## Mus musculus Itch E3 ubiquitin-protein ligase Itchy

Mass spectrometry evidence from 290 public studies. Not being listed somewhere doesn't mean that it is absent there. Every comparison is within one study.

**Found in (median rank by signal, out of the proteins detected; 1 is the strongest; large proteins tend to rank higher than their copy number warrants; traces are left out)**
Hoxb8 progenitor cells	no. 170 of 4800 (1 study)
osteoclasts	no. 340 of 3400 (1 study)
MutuDC cells	no. 1200 of 6400 (1 study)
blood myeloid cells	no. 1300 of 6000 (1 study)
E0771 cells	no. 1300 of 6000 (1 study)
ML-1 cells	no. 1500 of 7000 (1 study)
dentate gyrus	no. 1400 of 4700 (1 study)
pericytes	no. 1500 of 5000 (1 study)
hepatoma cells	no. 2100 of 8600 (1 study)
liver sinusoidal endothelial cells	no. 1900 of 6500 (1 study)
glomeruli	no. 2300 of 9700 (1 study)
spinal cord macrophages	no. 2200 of 8400 (1 study)
spermatocytes	no. 2000 of 7000 (1 study)
preosteoclasts	no. 1800 of 5600 (1 study)
bone marrow neutrophils	no. 1700 of 4100 (2 studies, 1400 to 2100)
Th2 cells	no. 2400 of 7200 (2 studies, 1900 to 2800)
colon (Mus musculus with Citrobacter rodentium)	no. 2000 of 4700 (1 study)
embryo head	no. 2600 of 7400 (1 study)
activated B cells	no. 2700 of 7800 (2 studies, 1900 to 3500)
frontal cortex	no. 2300 of 5400 (2 studies, 1600 to 2900)
corpus callosum	no. 2200 of 5100 (2 studies, 780 to 3600)
head	no. 2300 of 5800 (1 study)
somites	no. 2700 of 7500 (1 study)
Hepa 1-6 cells	no. 2700 of 7800 (1 study)
anterior presomitic mesoderm	no. 2700 of 7500 (1 study)
testis	no. 3000 of 8900 (2 studies, 1300 to 4700)
natural killer cells	no. 2200 of 4600 (2 studies, 1800 to 2500)
blood progenitor cells	no. 2900 of 8300 (1 study)
mast cells	no. 2600 of 6600 (1 study)
posterior presomitic mesoderm	no. 2800 of 7400 (1 study)
peritoneal macrophages	no. 2700 of 6800 (1 study)
embryo	no. 2500 of 5700 (1 study)
muscle	no. 2000 of 3500 (1 study)
cortical astrocytes	no. 2700 of 6500 (1 study)
embryonic stem cells	no. 2800 of 6800 (9 studies, middle half 2200 to 3400)
kidney medullary cells	no. 2200 of 4200 (1 study)
B cells	no. 2800 of 6800 (2 studies)
cortical neurons (Mus musculus with West Nile virus)	no. 2300 of 4800 (1 study)
C2C12 cells	no. 2900 of 7200 (1 study)
ovary	no. 3000 of 7900 (1 study)
ileum	no. 2700 of 6100 (1 study)
fibroblasts	no. 3100 of 7900 (1 study)
AML cells	no. 2600 of 5600 (1 study)
MIN6 cells	no. 3200 of 8300 (1 study)
naive CD4+ T cells	no. 2400 of 4500 (1 study)
jejunum	no. 3100 of 7600 (2 studies, 2900 to 3400)
spinal cord neural stem cells	no. 2600 of 5400 (1 study)
lung neutrophils	no. 2300 of 4000 (2 studies, 2100 to 2500)
hippocampus	no. 2900 of 6200 (12 studies, middle half 2200 to 3400)
colon epithelial cells	no. 3100 of 7300 (2 studies, 2200 to 4100)
spinal cord	no. 2100 of 3300 (3 studies, 1500 to 4100)
cerebellum	no. 3000 of 6600 (5 studies, 1800 to 4300)
pancreas	no. 3200 of 7400 (2 studies, 2800 to 3500)
thalamus	no. 3500 of 8800 (1 study)
bone marrow-derived macrophages	no. 3000 of 6300 (6 studies, 1900 to 3500)
muscle stem cells	no. 3100 of 6900 (1 study)
kidney glomerulus	no. 3500 of 8800 (1 study)
sciatic nerve	no. 3100 of 6700 (4 studies, 1600 to 3900)
cytotoxic T cells	no. 3000 of 6600 (5 studies, 2500 to 3400)
spleen B cells	no. 2900 of 5900 (2 studies, 2800 to 3000)
bone marrow inflammatory monocytes	no. 3100 of 6700 (1 study)
small cell lung cancer cells	no. 2900 of 5700 (1 study)
spleen	no. 3300 of 7500 (9 studies, middle half 3200 to 3300)
podocytes	no. 2800 of 5500 (2 studies, 2400 to 3300)
heart left ventricle	no. 2800 of 5100 (1 study)
cortical neurons	no. 3100 of 6200 (4 studies, 2400 to 4400)
T cells	no. 3200 of 6800 (2 studies, 2900 to 3600)
embryonic fibroblasts	no. 3200 of 6600 (16 studies, middle half 2400 to 3500)
lung tumor	no. 2900 of 5500 (1 study)
splenic red pulp macrophages	no. 3200 of 6400 (1 study)
liver endothelial cells	no. 2500 of 4100 (1 study)
retinal progenitor cells	no. 2800 of 4700 (1 study)
gastruloids	no. 2900 of 5000 (1 study)
hypothalamus	no. 3200 of 6000 (1 study)
mIMCD-3 cells	no. 2900 of 5100 (2 studies, 2700 to 3200)
cerebral cortex	no. 2900 of 5000 (9 studies, middle half 2100 to 3300)
BMA3.1A7 cells	no. 3100 of 5500 (1 study)
lineage-negative bone marrow cells	no. 2600 of 4000 (1 study)
induced regulatory T cells	no. 2600 of 3800 (1 study)
N9 microglia	no. 3300 of 6300 (1 study)
epididymal white adipose tissue	no. 3400 of 6700 (2 studies, 2800 to 4100)
microglia	no. 3400 of 6700 (6 studies, 2300 to 4900)
bEnd.3 cells	no. 3100 of 5600 (1 study)
quadriceps muscle	no. 2700 of 4000 (1 study)
bone marrow monocytes	no. 2700 of 4100 (1 study)
gonadal white adipocytes	no. 3700 of 7600 (1 study)
retina	no. 3300 of 6100 (3 studies, 2900 to 3500)
forearm bone	no. 3400 of 6400 (1 study)
small intestine	no. 3300 of 6000 (2 studies, 3100 to 3600)
J774A.1 cells	no. 3300 of 5900 (1 study)
distal colon	no. 3300 of 6000 (1 study)
proximal colon	no. 3300 of 5900 (1 study)
submandibular gland	no. 2700 of 3900 (1 study)
lung adenocarcinoma cells	no. 3200 of 5500 (1 study)
colon	no. 3700 of 7500 (5 studies, 1600 to 6000)
cultured microglia	no. 3600 of 7000 (1 study)
striatum	no. 3500 of 6500 (5 studies, 3000 to 3900)
Paneth cells (Mus musculus with Salmonella enterica)	no. 2900 of 4600 (1 study)
intestinal organoids	no. 2900 of 4600 (1 study)
CD8+ T cells	no. 3600 of 6800 (10 studies, middle half 3400 to 3700)
NIH-3T3 cells	no. 3400 of 6200 (4 studies, 2800 to 3800)
liver	no. 3400 of 6000 (31 studies, middle half 2800 to 3900)
bone marrow	no. 3800 of 7600 (2 studies, 3300 to 4400)
heart	no. 3600 of 6500 (3 studies, 2300 to 4100)
calvarial osteoblasts	no. 3100 of 4800 (1 study)
B16-F10 cells	no. 3800 of 7400 (1 study)
lung	no. 3500 of 6000 (10 studies, middle half 1800 to 3800)
primary myoblasts	no. 3500 of 6000 (1 study)
bone marrow pro/pre-B cells	no. 2900 of 4200 (1 study)
stomach	no. 4000 of 7700 (3 studies, 3900 to 4300)
primary neurons	no. 4400 of 9200 (1 study)
lymph node T cells	no. 3800 of 7000 (1 study)
forebrain	no. 4000 of 7600 (1 study)
brain	no. 3600 of 6000 (22 studies, middle half 3000 to 3900)
femur	no. 3600 of 6200 (1 study)
Paneth cells	no. 3100 of 4600 (1 study)
kidney	no. 3800 of 6700 (11 studies, middle half 3300 to 4100)
NSC-34 cells	no. 3700 of 6300 (1 study)
MH22a cells	no. 3700 of 6300 (1 study)
peritoneal exudate cells	no. 3300 of 4700 (1 study)
prefrontal cortex	no. 3500 of 5500 (2 studies, 3300 to 3700)
Ba/F3 cells	no. 3600 of 5700 (1 study)
nucleus accumbens	no. 3500 of 5400 (1 study)
lung fibroblasts	no. 4000 of 7100 (1 study)
activated CD4+ T cells	no. 3300 of 4800 (1 study)
immortalized macrophages	no. 3400 of 4900 (1 study)
CD4+ T cells	no. 4100 of 7200 (4 studies, 3400 to 4800)
paw skin	no. 4100 of 6900 (2 studies, 3800 to 4400)
round spermatids	no. 4100 of 7000 (1 study)
brown adipose tissue	no. 3900 of 6300 (2 studies, 2900 to 5000)
thoracic aorta	no. 4400 of 7900 (1 study)
intestine	no. 4400 of 7800 (2 studies, 4400 to 4500)
tenocytes	no. 3900 of 6200 (1 study)
mini-oocytes	no. 3900 of 6000 (1 study)
BV-2 cells	no. 4200 of 7100 (2 studies, 4100 to 4400)
kidney tubules	no. 4100 of 6600 (1 study)
cancer-associated fibroblasts	no. 3700 of 5500 (1 study)
dorsal root ganglion	no. 4500 of 7900 (3 studies, 3500 to 4900)
glomerulus	no. 4000 of 6300 (3 studies, 2700 to 4400)
thymus	no. 4500 of 7800 (3 studies, 2300 to 5200)
colon epithelium (Mus musculus with Citrobacter rodentium)	no. 4100 of 6300 (1 study)
large intestine	no. 4400 of 7300 (1 study)
astrocytes	no. 3800 of 5500 (1 study)
pelvis	no. 4100 of 6100 (1 study)
pancreatic islets	no. 4800 of 8500 (2 studies, 4400 to 5200)
subcutaneous adipose tissue	no. 4900 of 8700 (1 study)
spermatogonia	no. 4500 of 7300 (1 study)
adipose tissue	no. 4400 of 6500 (1 study)
IMG microglial cells	no. 4800 of 7700 (2 studies, 4500 to 5100)
spinal cord stem cell cultures	no. 4800 of 7700 (1 study)
pancreatic cancer cells	no. 4600 of 7100 (1 study)
RAW264.7 cells	no. 4300 of 6200 (1 study)
neural progenitor cells	no. 4300 of 6300 (1 study)
gonadal adipose tissue	no. 4400 of 6400 (1 study)
hippocampal neurons	no. 4900 of 8000 (1 study)
immortalized bone marrow-derived macrophages	no. 4400 of 6300 (1 study)
visceral adipose tissue	no. 5200 of 8700 (1 study)
pluripotent stem cells	no. 4700 of 7000 (1 study)
intestinal epithelial cells	no. 4800 of 7300 (1 study)
skeletal muscle	no. 5100 of 7500 (2 studies, 4500 to 5600)

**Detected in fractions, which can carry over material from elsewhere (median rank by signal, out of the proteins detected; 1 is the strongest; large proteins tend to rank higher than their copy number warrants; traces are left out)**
T-cell blasts, exosomes	no. 28 of 3100 (1 study)
B16-F1R2 cells, extracellular vesicles	no. 120 of 1500 (1 study)
B16-F1 cells, extracellular vesicles	no. 160 of 1500 (1 study)
B16-F10 cells, extracellular vesicles	no. 200 of 1400 (2 studies, 200 to 210)
T-cell blasts, T-cell immunological synaptosomes	no. 450 of 3300 (1 study)
liver, extracellular matrix	no. 470 of 2800 (1 study)
cytotoxic T cells, extracellular vesicles	no. 360 of 1500 (1 study)
dermal microvascular endothelial cells, extracellular vesicles	no. 540 of 3300 (1 study)
cerebral cortex, synaptoneurosomes	no. 2300 of 8600 (1 study)

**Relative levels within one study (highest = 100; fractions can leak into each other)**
fractions of 4T1 cells: small extracellular vesicles 100, motile vesicles 9, large extracellular vesicles 9, blebbisomes 7, down to 2800 g pellet 4

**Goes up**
day 4 neutrophils vs day 0 progenitors, control cells, in neutrophils differentiated from mouse Hoxb8 cells for 4 days vs mouse Hoxb8 cell-derived progenitors, before differentiation: 4.4x (n=3)
Pam3CSK4 priming then transfected Kdo2-lipid A vs untreated, in immortalized bone-marrow-derived macrophages from mice: quantified only in Primed + Kdo2 (n=3)
Pam3CSK4 priming then transfected lipid IVa vs untreated, in immortalized bone-marrow-derived macrophages from mice: quantified only in Primed + IVa (n=3)
differentiated enterocyte-like state (Wnt inhibition with IWP-2) vs crypt-like state (Wnt stimulation with CHIR99021), in mini-gut organoids grown from mouse Lgr5+ intestinal stem cells in Matrigel: 1.6x (n=3)
differentiated (Wnt inhibition, IWP-2) vs crypt-like (Wnt stimulation, CHIR99021), in mini-gut organoids grown in Matrigel from mouse Lgr5+ intestinal stem cells: 1.5x (n=3)
IL-4 vs untreated, in cultured primary mouse mast cells: 1.6x (n=4)
IgE and IL-4 vs untreated, in cultured primary mouse mast cells: 1.7x (n=4)
IL-4 and IL-33 vs untreated, in cultured primary mouse mast cells: 1.9x (n=4)
IgE, IL-4 and IL-33 vs untreated, in cultured primary mouse mast cells: 1.9x (n=4)
4F mini-oocytes (day 21) vs in vivo fully grown oocytes, in oocyte-like cells (mini-oocytes) induced in culture from mouse embryonic stem cells vs fully grown oocytes collected from ovaries of mice: 2x (n=3)
8F mini-oocytes (day 21) vs in vivo fully grown oocytes, in oocyte-like cells (mini-oocytes) induced in culture from mouse embryonic stem cells vs fully grown oocytes collected from ovaries of mice: 2.2x (n=3)
Ube2h conditional knockout (Vav1-Cre) vs wild type, in sorted blood reticulocytes of mice: 2x (n=3)
Maea conditional knockout (Vav1-Cre) vs wild type, in sorted blood reticulocytes of mice: 2.4x (n=2)
dietary restriction vs ad libitum feeding, in small intestinal crypts of young mice: 2.3x (n=4)

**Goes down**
anti-IgM (40 h) vs naive, in B cells purified from lymph nodes of adult C57BL/6 mice: 1.8x (n=3)
anti-IgM + anti-CD40 (40 h) vs naive, in B cells purified from lymph nodes of adult C57BL/6 mice: 1.8x (n=3)
Ybx1 shRNA knockdown vs non-targeting shRNA, in mouse Ba/F3 pro-B cells expressing JAK2 V617F: 1.9x (n=4)
Pex2 knockout vs control, in cerebral cortex of 10-day-old mice: 4x (n=5)
wild-type C. rodentium-attached cells (6 dpi) vs uninfected, in EpCAM+ colonic epithelial cells sorted from distal colon of C57BL/6 mice: 1.4x (n=3)
CRM12 C. rodentium-attached cells (6 dpi) vs uninfected, in EpCAM+ colonic epithelial cells sorted from distal colon of C57BL/6 mice: 1.3x (n=3)
CYLD-deficient vs wild-type, day 3 of reprogramming, in mouse embryonic fibroblasts and early iPSC colonies during reprogramming with Yamanaka factors: 1.5x (n=3)
liver-specific Lonp1 knockout vs wild type, in liver of mice: 1.8x (n=3)
APP NL-G-F knock-in vs wild type, 12 months old, in CD11b-positive microglia isolated from cerebrum of mice: 1.8x (n=3)
postnatal day 21 vs day 15, in oocytes isolated from mouse ovaries: 5x (n=6)

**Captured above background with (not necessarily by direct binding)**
KLF5 antibody pull-down vs IgG control, in anti-KLF5 and control IgG immunoprecipitations from mouse E14 embryonic stem cells: quantified only in ESC KLF5 (n=3)
TMEM192-3xHA anti-HA LysoIP vs untagged background, cells expressing human APOE4, in anti-HA lysosome immunoprecipitates from mouse Neuro-2a neuroblastoma cells: 360x (n=3)
KLF5 antibody pull-down vs IgG control, in anti-KLF5 and control IgG immunoprecipitations from mouse trophoblast stem cells: 24x (n=3)

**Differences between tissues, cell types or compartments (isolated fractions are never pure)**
MoVes vs small EVs, in extracellular vesicles from mouse 4T1 breast cancer cells: 9.7x lower (n=3)
pDC vs cDC2, in Mus musculus: 2x lower (n=4)
TIS vs parental cell lysate, in Mus musculus T-cell blasts: 17x higher (n=3)
exosomes vs parental cell lysate, in Mus musculus T-cell blasts: 590x higher (n=3)
TIS vs parental cell lysate, in Mus musculus T-cell blasts: 67x higher (n=3)
exosomes vs parental cell lysate, in Mus musculus T-cell blasts: 5.4x higher (n=3)

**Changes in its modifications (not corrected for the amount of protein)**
K393 ubiquitination (K-ε-GG remnant) (Q8C863): high-fat diet vs low-fat diet, in liver of mice: quantified only in low-fat diet (n=5)